## SLC1A3 (Excitatory amino acid transporter 1), Bos taurus

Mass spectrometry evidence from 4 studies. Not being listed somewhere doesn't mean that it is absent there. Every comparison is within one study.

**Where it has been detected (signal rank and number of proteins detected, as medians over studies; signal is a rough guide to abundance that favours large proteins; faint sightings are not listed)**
- cerebral cortex; #100 of 1200 (1 study)
- arcuate nucleus; #210 of 4300 (1 study)
- kidney; #3600 of 5200 (1 study)

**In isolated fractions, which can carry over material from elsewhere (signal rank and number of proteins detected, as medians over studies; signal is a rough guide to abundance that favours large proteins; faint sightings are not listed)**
- rod outer segments, membranes; #34 of 2900 (1 study)